CL 76:5

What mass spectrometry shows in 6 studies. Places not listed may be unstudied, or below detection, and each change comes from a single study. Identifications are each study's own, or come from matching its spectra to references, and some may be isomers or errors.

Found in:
  Huh-7 Lok cells (Homo sapiens) | 1 study
  blood serum (Homo sapiens) | 1 study
  blood plasma (Homo sapiens) | 1 study
  BT-549 cells (Homo sapiens) | 1 study
  sciatic nerve (Mus musculus) | 1 study
  kidney (Mus musculus) | 1 study